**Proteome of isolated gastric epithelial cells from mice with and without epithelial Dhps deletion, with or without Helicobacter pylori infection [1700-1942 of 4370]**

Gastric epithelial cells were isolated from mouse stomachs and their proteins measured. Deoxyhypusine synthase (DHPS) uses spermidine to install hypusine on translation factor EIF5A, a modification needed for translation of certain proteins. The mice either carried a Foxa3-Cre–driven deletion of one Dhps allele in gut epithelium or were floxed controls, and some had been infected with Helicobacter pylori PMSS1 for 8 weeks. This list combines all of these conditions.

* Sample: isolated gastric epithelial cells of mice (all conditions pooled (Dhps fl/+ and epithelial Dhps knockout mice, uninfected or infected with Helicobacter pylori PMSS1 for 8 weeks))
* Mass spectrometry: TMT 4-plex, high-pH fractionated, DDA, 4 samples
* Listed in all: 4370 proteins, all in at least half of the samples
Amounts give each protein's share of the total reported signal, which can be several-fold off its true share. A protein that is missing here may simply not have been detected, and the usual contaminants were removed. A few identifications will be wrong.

1700. Csrp2, Cysteine and glycine-rich protein 2  53 ppm
1701. Aprt, Adenine phosphoribosyltransferase  53 ppm
1702. Lrrc47, Leucine-rich repeat-containing protein 47  53 ppm
1703. Srsf6, Serine/arginine-rich splicing factor 6  53 ppm
1704. Bcs1l, Mitochondrial chaperone BCS1  53 ppm
1705. Dhcr7, 7-dehydrocholesterol reductase  53 ppm
1706. Snrpa1, U2 small nuclear ribonucleoprotein A'  53 ppm
1707. Fahd1, Oxaloacetate tautomerase FAHD1, mitochondrial  53 ppm
1708. Pzp, Pregnancy zone protein  53 ppm
1709. Echdc1, Ethylmalonyl-CoA decarboxylase  53 ppm
1710. Ass1, Argininosuccinate synthase  53 ppm
1711. Coq8b, Atypical kinase COQ8B, mitochondrial  53 ppm
1712. Tars1, Threonine--tRNA ligase 1, cytoplasmic  53 ppm
1713. Slc67a1, Solute carrier family 22 member 18  53 ppm
1714. Gclm, Glutamate--cysteine ligase regulatory subunit  53 ppm
1715. Ncbp1, Nuclear cap-binding protein subunit 1  52 ppm
1716. Snta1, Alpha-1-syntrophin  52 ppm
1717. Exoc4, Exocyst complex component 4  52 ppm
1718. Eif2b1, Translation initiation factor eIF2B subunit alpha  52 ppm
1719. Sec14l4, SEC14-like protein 4  52 ppm
1720. Nup107, Nuclear pore complex protein Nup107  52 ppm
1721. Fkbp11, Peptidyl-prolyl cis-trans isomerase FKBP11  52 ppm
1722. Itprid2, Protein ITPRID2  52 ppm
1723. Cd74, H-2 class II histocompatibility antigen gamma chain  52 ppm
1724. Cdipt, CDP-diacylglycerol--inositol 3-phosphatidyltransferase  52 ppm
1725. Usp4, Ubiquitin carboxyl-terminal hydrolase 4  52 ppm
1726. Erbin, Erbin  52 ppm
1727. Aimp2, Aminoacyl tRNA synthase complex-interacting multifunctional protein 2  52 ppm
1728. Hccs, Holocytochrome c-type synthase  52 ppm
1729. Tars2, Threonine--tRNA ligase, mitochondrial  52 ppm
1730. Map2k3, Dual specificity mitogen-activated protein kinase kinase 3  52 ppm
1731. Coro2a, Coronin-2A  52 ppm
1732. Tomm20, Mitochondrial import receptor subunit TOM20 homolog  52 ppm
1733. Crip1, Cysteine-rich protein 1  52 ppm
1734. Gdpd1, Lysophospholipase D GDPD1  52 ppm
1735. Mcm4, DNA replication licensing factor MCM4  52 ppm
1736. Coasy, Bifunctional coenzyme A synthase  51 ppm
1737. Tmem30b, Cell cycle control protein 50B  51 ppm
1738. Luc7l2, Putative RNA-binding protein Luc7-like 2  51 ppm
1739. Nup210, Nuclear pore membrane glycoprotein 210  51 ppm
1740. Nsfl1c, NSFL1 cofactor p47  51 ppm
1741. Exoc8, Exocyst complex component 8  51 ppm
1742. Ube2z, Ubiquitin-conjugating enzyme E2 Z  51 ppm
1743. RTRAF, RNA transcription, translation and transport factor protein  51 ppm
1744. Kif1c, Kinesin-like protein KIF1C  51 ppm
1745. Vac14, Protein VAC14 homolog  51 ppm
1746. Hdhd3, Haloacid dehalogenase-like hydrolase domain-containing protein 3  51 ppm
1747. U2surp, U2 snRNP-associated SURP motif-containing protein  51 ppm
1748. Tpd52l2, Tumor protein D54  51 ppm
1749. Pacsin3, Protein kinase C and casein kinase II substrate protein 3  51 ppm
1750. Stim1, Stromal interaction molecule 1  51 ppm
1751. Tmx3, Protein disulfide-isomerase TMX3  51 ppm
1752. Nampt, Nicotinamide phosphoribosyltransferase  51 ppm
1753. Rragc, Ras-related GTP-binding protein C  51 ppm
1754. Pdk2, [Pyruvate dehydrogenase (acetyl-transferring)] kinase isozyme 2, mitochondrial  50 ppm
1755. Fis1, Mitochondrial fission 1 protein  50 ppm
1756. Pmpcb, Mitochondrial-processing peptidase subunit beta  50 ppm
1757. Ilf3, Interleukin enhancer-binding factor 3  50 ppm
1758. Cul3, Cullin-3  50 ppm
1759. Psma1, Proteasome subunit alpha type-1  50 ppm
1760. Mtor, Serine/threonine-protein kinase mTOR  50 ppm
1761. Naprt, Nicotinate phosphoribosyltransferase  50 ppm
1762. Tmem87a, Transmembrane protein 87A  50 ppm
1763. Lsm6, U6 snRNA-associated Sm-like protein LSm6  50 ppm
1764. Fus, RNA-binding protein FUS  50 ppm
1765. Tesc, Calcineurin B homologous protein 3  50 ppm
1766. H2az1, Histone H2A.Z  50 ppm
1767. Os9, Protein OS-9  50 ppm
1768. Mgat2, Alpha-1,6-mannosyl-glycoprotein 2-beta-N-acetylglucosaminyltransferase  50 ppm
1769. Atp1b3, Sodium/potassium-transporting ATPase subunit beta-3  50 ppm
1770. Napg, Gamma-soluble NSF attachment protein  50 ppm
1771. Mapk14, Mitogen-activated protein kinase 14  50 ppm
1772. Psma7, Proteasome subunit alpha type-7  50 ppm
1773. Fmr1, Fragile X messenger ribonucleoprotein 1  49 ppm
1774. Fmo5, Flavin-containing monooxygenase 5  49 ppm
1775. Gosr1, Golgi SNAP receptor complex member 1  49 ppm
1776. Ddx42, ATP-dependent RNA helicase DDX42  49 ppm
1777. Fkbp15, FK506-binding protein 15  49 ppm
1778. Afg3l1, Mitochondrial inner membrane m-AAA protease component AFG3L1  49 ppm
1779. Romo1, Reactive oxygen species modulator 1  49 ppm
1780. Golph3, Golgi phosphoprotein 3  49 ppm
1781. Sdr39u1, Epimerase family protein SDR39U1  49 ppm
1782. Src, Proto-oncogene tyrosine-protein kinase Src  49 ppm
1783. Acss2, Acetyl-coenzyme A synthetase, cytoplasmic  49 ppm
1784. Necap2, Adaptin ear-binding coat-associated protein 2  49 ppm
1785. Fars2, Phenylalanine--tRNA ligase, mitochondrial  49 ppm
1786. Rab3gap2, Rab3 GTPase-activating protein non-catalytic subunit  49 ppm
1787. Smarcd2, SWI/SNF-related matrix-associated actin-dependent regulator of chromatin subfamily D member 2  49 ppm
1788. Ptcd2, Pentatricopeptide repeat-containing protein 2, mitochondrial  49 ppm
1789. Atxn10, Ataxin-10  49 ppm
1790. Pgam5, Serine/threonine-protein phosphatase PGAM5, mitochondrial  49 ppm
1791. Oas1a, 2'-5'-oligoadenylate synthase 1A  49 ppm
1792. Tpm4, Tropomyosin alpha-4 chain  48 ppm
1793. Stk38, Serine/threonine-protein kinase 38  48 ppm
1794. Slc35a3, UDP-N-acetylglucosamine transporter  48 ppm
1795. Vbp1, Prefoldin subunit 3  48 ppm
1796. Dpysl2, Dihydropyrimidinase-related protein 2  48 ppm
1797. Chmp3, Charged multivesicular body protein 3  48 ppm
1798. Mrpl15, Large ribosomal subunit protein uL15m  48 ppm
1799. Ppp2r5a, Serine/threonine-protein phosphatase 2A 56 kDa regulatory subunit alpha isoform  48 ppm
1800. Mrps24, Small ribosomal subunit protein uS3m  48 ppm
1801. Gpa33, Cell surface A33 antigen  48 ppm
1802. H6pd, GDH/6PGL endoplasmic bifunctional protein  48 ppm
1803. Snrpn, Small nuclear ribonucleoprotein-associated protein N  48 ppm
1804. Xpo4, Exportin-4  48 ppm
1805. Sub1, Activated RNA polymerase II transcriptional coactivator p15  48 ppm
1806. Mrps26, Small ribosomal subunit protein mS26  48 ppm
1807. Psmb6, Proteasome subunit beta type-6  48 ppm
1808. Tap2, Antigen peptide transporter 2  48 ppm
1809. Cpsf3, Cleavage and polyadenylation specificity factor subunit 3  48 ppm
1810. Rtn4ip1, NAD(P)H oxidoreductase RTN4IP1, mitochondrial  48 ppm
1811. Tgfbi, Transforming growth factor-beta-induced protein ig-h3  48 ppm
1812. Capn9, Calpain-9  48 ppm
1813. Tns1, Tensin-1  47 ppm
1814. Thnsl2, Threonine synthase-like 2  47 ppm
1815. Pld3, 5'-3' exonuclease PLD3  47 ppm
1816. Fut2, Galactoside alpha-(1,2)-fucosyltransferase 2  47 ppm
1817. Ttc39b, Tetratricopeptide repeat protein 39B  47 ppm
1818. Vamp8, Vesicle-associated membrane protein 8  47 ppm
1819. Fkbp5, Peptidyl-prolyl cis-trans isomerase FKBP5  47 ppm
1820. Ralgapa2, Ral GTPase-activating protein subunit alpha-2  47 ppm
1821. Cers2, Ceramide synthase 2  47 ppm
1822. Mipep, Mitochondrial intermediate peptidase  47 ppm
1823. Kng1, Kininogen-1  47 ppm
1824. Wdr43, WD repeat-containing protein 43  47 ppm
1825. Nbeal2, Neurobeachin-like protein 2  46 ppm
1826. Coq7, NADPH-dependent 3-demethoxyubiquinone 3-hydroxylase, mitochondrial  46 ppm
1827. Mrps34, Small ribosomal subunit protein mS34  46 ppm
1828. Rab21, Ras-related protein Rab-21  46 ppm
1829. Npepps, Puromycin-sensitive aminopeptidase  46 ppm
1830. Asl, Argininosuccinate lyase  46 ppm
1831. Lsr, Lipolysis-stimulated lipoprotein receptor  46 ppm
1832. Scamp1, Secretory carrier-associated membrane protein 1  46 ppm
1833. Caprin1, Caprin-1  46 ppm
1834. Prodh, Proline dehydrogenase 1, mitochondrial  46 ppm
1835. Cog4, Conserved oligomeric Golgi complex subunit 4  46 ppm
1836. D17h6s53e, Uncharacterized protein C6orf47 homolog  46 ppm
1837. Sf3a2, Splicing factor 3A subunit 2  46 ppm
1838. Gnaq, Guanine nucleotide-binding protein G(q) subunit alpha  46 ppm
1839. Supv3l1, ATP-dependent RNA helicase SUPV3L1, mitochondrial  46 ppm
1840. Micu2, Calcium uptake protein 2, mitochondrial  46 ppm
1841. Atp6v1d, V-type proton ATPase subunit D  46 ppm
1842. Pdk1, [Pyruvate dehydrogenase (acetyl-transferring)] kinase isozyme 1, mitochondrial  46 ppm
1843. Trmt10c, tRNA methyltransferase 10 homolog C  46 ppm
1844. Hmga2, High mobility group protein HMGI-C  45 ppm
1845. Ldlr, Low-density lipoprotein receptor  45 ppm
1846. Ndrg2, Protein NDRG2  45 ppm
1847. Dhodh, Dihydroorotate dehydrogenase (quinone), mitochondrial  45 ppm
1848. Rfk, Riboflavin kinase  45 ppm
1849. Esyt1, Extended synaptotagmin-1  45 ppm
1850. Sun1, SUN domain-containing protein 1  45 ppm
1851. Mcm3, DNA replication licensing factor MCM3  45 ppm
1852. Naa25, N-alpha-acetyltransferase 25, NatB auxiliary subunit  45 ppm
1853. Tspan15, Tetraspanin-15  45 ppm
1854. Bckdk, Branched-chain alpha-ketoacid dehydrogenase kinase  45 ppm
1855. Hsd17b2, Estradiol 17-beta-dehydrogenase 2  45 ppm
1856. Tmem9b, Transmembrane protein 9B  45 ppm
1857. Xrn2, 5'-3' exoribonuclease 2  44 ppm
1858. C3, Complement C3  44 ppm
1859. Nop2, 28S rRNA (cytosine-C(5))-methyltransferase  44 ppm
1860. Dnajc19, Mitochondrial import inner membrane translocase subunit TIM14  44 ppm
1861. Thoc1, THO complex subunit 1  44 ppm
1862. Dnajb6, DnaJ homolog subfamily B member 6  44 ppm
1863. Cndp2, Cytosolic non-specific dipeptidase  44 ppm
1864. Txnrd1, Thioredoxin reductase 1, cytoplasmic  44 ppm
1865. Mcm2, DNA replication licensing factor MCM2  44 ppm
1866. Surf1, Surfeit locus protein 1  44 ppm
1867. Prpsap1, Phosphoribosyl pyrophosphate synthase-associated protein 1  44 ppm
1868. Ap1s1, AP-1 complex subunit sigma-1A  44 ppm
1869. Smpd2, Sphingomyelin phosphodiesterase 2  44 ppm
1870. Slc9a4, Sodium/hydrogen exchanger 4  44 ppm
1871. Brox, BRO1 domain-containing protein BROX  44 ppm
1872. Hspg2, Basement membrane-specific heparan sulfate proteoglycan core protein  44 ppm
1873. Pdcd6, Programmed cell death protein 6  44 ppm
1874. Strap, Serine-threonine kinase receptor-associated protein  44 ppm
1875. Sco2, Protein SCO2 homolog, mitochondrial  44 ppm
1876. Pml, Protein PML  44 ppm
1877. Pi4ka, Phosphatidylinositol 4-kinase alpha  44 ppm
1878. Mapk9, Mitogen-activated protein kinase 9  44 ppm
1879. Bclaf1, Bcl-2-associated transcription factor 1  43 ppm
1880. Asap2, Arf-GAP with SH3 domain, ANK repeat and PH domain-containing protein 2  43 ppm
1881. Cops6, COP9 signalosome complex subunit 6  43 ppm
1882. Ppm1g, Protein phosphatase 1G  43 ppm
1883. Map2k4, Dual specificity mitogen-activated protein kinase kinase 4  43 ppm
1884. Psap, Prosaposin  43 ppm
1885. Ahsg, Alpha-2-HS-glycoprotein  43 ppm
1886. Tor1aip2, Torsin-1A-interacting protein 2  43 ppm
1887. Dmac2l, ATP synthase subunit s, mitochondrial  43 ppm
1888. Psmd14, 26S proteasome non-ATPase regulatory subunit 14  43 ppm
1889. Ndrg3, Protein NDRG3  43 ppm
1890. Cask, Peripheral plasma membrane protein CASK  43 ppm
1891. Dctn5, Dynactin subunit 5  43 ppm
1892. Copz1, Coatomer subunit zeta-1  43 ppm
1893. Pfkm, ATP-dependent 6-phosphofructokinase, muscle type  43 ppm
1894. Mettl26, Methyltransferase-like 26  43 ppm
1895. Tmem147, BOS complex subunit TMEM147  43 ppm
1896. Cops3, COP9 signalosome complex subunit 3  43 ppm
1897. Tnks1bp1, 182 kDa tankyrase-1-binding protein  42 ppm
1898. Smarcc1, SWI/SNF complex subunit SMARCC1  42 ppm
1899. Mon2, Protein MON2 homolog  42 ppm
1900. Naca, Nascent polypeptide-associated complex subunit alpha, muscle-specific form  42 ppm
1901. Emc3, ER membrane protein complex subunit 3  42 ppm
1902. Idi1, Isopentenyl-diphosphate Delta-isomerase 1  42 ppm
1903. Ube2j1, Ubiquitin-conjugating enzyme E2 J1  42 ppm
1904. Aldh16a1, Aldehyde dehydrogenase family 16 member A1  42 ppm
1905. Nt5c3b, 7-methylguanosine phosphate-specific 5'-nucleotidase  42 ppm
1906. Npc2, NPC intracellular cholesterol transporter 2  42 ppm
1907. Mrpl9, Large ribosomal subunit protein bL9m  42 ppm
1908. Mvk, Mevalonate kinase  42 ppm
1909. Arhgef2, Rho guanine nucleotide exchange factor 2  42 ppm
1910. Ddx39a, ATP-dependent RNA helicase DDX39A  42 ppm
1911. Mrps16, Small ribosomal subunit protein bS16m  42 ppm
1912. Mrps31, Small ribosomal subunit protein mS31  42 ppm
1913. Cpne1, Copine-1  42 ppm
1914. Psme1, Proteasome activator complex subunit 1  42 ppm
1915. Fam98b, Protein FAM98B  42 ppm
1916. Sympk, Symplekin  42 ppm
1917. Mrps11, Small ribosomal subunit protein uS11m  42 ppm
1918. Mcm7, DNA replication licensing factor MCM7  42 ppm
1919. Rplp2, Large ribosomal subunit protein P2  42 ppm
1920. Rp2, Protein XRP2  41 ppm
1921. Abi1, Abl interactor 1  41 ppm
1922. Dhx32, Putative pre-mRNA-splicing factor ATP-dependent RNA helicase DHX32  41 ppm
1923. Vps36, Vacuolar protein-sorting-associated protein 36  41 ppm
1924. Itih2, Inter-alpha-trypsin inhibitor heavy chain H2  41 ppm
1925. Ewsr1, RNA-binding protein EWS  41 ppm
1926. Uqcc1, Ubiquinol-cytochrome c reductase complex assembly factor 1  41 ppm
1927. Sars1, Serine--tRNA ligase, cytoplasmic  41 ppm
1928. Nptn, Neuroplastin  41 ppm
1929. Stxbp3, Syntaxin-binding protein 3  41 ppm
1930. Sart3, Spliceosome associated factor 3, U4/U6 recycling protein  41 ppm
1931. Elob, Elongin-B  41 ppm
1932. Apoa4, Apolipoprotein A-IV  41 ppm
1933. Cers6, Ceramide synthase 6  41 ppm
1934. Mcpt4, Mast cell protease 4  41 ppm
1935. Eif3f, Eukaryotic translation initiation factor 3 subunit F  41 ppm
1936. Stx5, Syntaxin-5  41 ppm
1937. Msn, Moesin  41 ppm
1938. Kpna2, Importin subunit alpha-1  41 ppm
1939. Rock1, Rho-associated protein kinase 1  41 ppm
1940. Cpa3, Mast cell carboxypeptidase A  41 ppm
1941. Zc3hav1, Zinc finger CCCH-type antiviral protein 1  41 ppm
1942. Dclk1, Serine/threonine-protein kinase DCLK1  41 ppm